## Salmo salar AMPB, Aminopeptidase B

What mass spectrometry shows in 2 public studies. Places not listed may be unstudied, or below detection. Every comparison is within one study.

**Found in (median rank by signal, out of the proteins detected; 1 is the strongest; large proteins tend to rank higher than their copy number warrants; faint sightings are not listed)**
pituitary gland; no. 540 of 9400 (1 study)
skin mucus; no. 260 of 860 (1 study)
cerebellum; no. 1100 of 9300 (1 study)
telencephalon; no. 1200 of 9700 (1 study)
optic tectum; no. 1200 of 9400 (1 study)
medulla oblongata; no. 1700 of 9100 (1 study)